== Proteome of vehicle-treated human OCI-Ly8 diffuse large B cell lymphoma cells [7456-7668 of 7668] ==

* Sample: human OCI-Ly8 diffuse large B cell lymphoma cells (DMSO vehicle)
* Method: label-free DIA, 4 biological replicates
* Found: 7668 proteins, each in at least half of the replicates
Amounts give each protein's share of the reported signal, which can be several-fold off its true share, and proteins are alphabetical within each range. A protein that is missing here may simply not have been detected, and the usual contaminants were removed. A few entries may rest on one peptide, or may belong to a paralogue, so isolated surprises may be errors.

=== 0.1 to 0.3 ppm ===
* AKTIP
* ALPK1
* AMMECR1L
* AMN1
* APOBR
* ARRDC3
* ASB1
* ATF7IP2
* ATXN7L1
* AXIN1
* BCL3
* BDP1
* BEND5
* BIRC3
* BTBD9
* C19orf25
* CADM1
* CCDC138
* CCNQ
* CD3G
* CD40
* CDK2AP1
* CEP20
* CLSTN3
* CLUAP1
* CSF2RB
* DCBLD1
* DCUN1D3
* DHRSX
* DPF1
* E2F7
* EFNB1
* ELK1
* EMC9
* FAM120C
* FAM222B
* FBXW8
* FGD2
* FIZ1
* FNDC3B
* G6PC3
* GGNBP2
* GOLM1
* GPATCH2L
* HENMT1
* HLA-DQA1
* IFT140
* IFT70A/IFT70B
* IL12RB1
* KCNN4
* KCTD7
* KLHL42
* KMT5C
* LIN37
* LPIN2
* LYL1
* MAML1
* MDM1
* METTL25
* MFSD12
* MIER2
* MLH3
* MSANTD7
* N4BP2L1
* NDEL1
* NDST1
* NEIL2
* NRROS
* OSER1
* PACSIN1
* PEAK1
* PGAP2
* PIGA
* PLEKHM1
* PLTP
* POLL
* PPRC1
* PVALB
* Uncharacterized protein FLJ45252 (Q6ZSR9)
* RAB13
* RAG1
* RALGAPA1
* RGL2
* RNF126
* RNF168
* RNF170
* SBF2
* SELENON
* SFN
* SGSM3
* SHB
* SLC38A7
* SLC39A6
* SLC8B1
* SNAPC3
* SNX25
* SPPL3
* SRRD
* SUMF1
* TBC1D12
* TIMP1
* TMC8
* TMEM120A
* TMEM183A/TMEM183BP
* TMEM263
* TOPORS
* TRIM3
* TRIP10
* TRMT44
* USB1
* ZBTB43
* ZNF124
* ZNF410
* ZNF420
* ZNF526
* ZNF689

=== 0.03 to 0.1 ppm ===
* ACTG1
* ADORA2A
* AKAP7
* AMACR
* AREL1
* ARHGEF5/ARHGEF35
* AZI2
* CAMK1
* CCHCR1
* COMMD6
* CRLS1
* ELF4
* EOLA1/EOLA2
* EPOP
* FANCE
* FGD6
* FLYWCH1
* GINM1
* GNAZ
* GPSM3
* HELQ
* JADE1
* KLHL5
* KRBA1
* LIPT1
* LMF1
* MARCHF6
* MARCHF7
* MED31
* MFSD8
* MICALL2
* MKNK2
* MT-ND3
* NPHP4
* OGG1
* PDE8A
* PEX10
* PHC1
* PIDD1
* PIK3IP1
* PLEKHB1
* PLK4
* PPIP5K1
* PPM1D
* RAB11FIP2
* RAB33A
* SERGEF
* SFT2D3
* SH3BP5L
* SLC24A4
* SMIM7
* SPIN4
* STK35
* TBC1D9
* TEPSIN
* TMC6
* TMCO4
* TMUB2
* TTC3
* TTC38
* TXLNB
* TYROBP
* UBXN2A
* UST
* ZBTB14
* ZBTB17
* ZBTB39
* ZNF286B/FOXO3B
* ZNF597
* ZNF777
* ZNF808
* ZNF888/ZNF28/ZNF468
* ZSCAN21
* ZUP1

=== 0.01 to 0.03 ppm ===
* ASPH
* BICRAL
* CHST12
* CYP2U1
* DUSP7
* EME1
* FANCF
* FOXC1
* KIAA1549
* KMT2E
* MINDY4
* MVB12B
* NEDD9
* PCDH9
* PIGN
* PRR14
* RPGRIP1L
* STN1
* TIMM10B
* UNKL
* ZBTB25

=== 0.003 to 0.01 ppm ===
* C6orf47
* KIZ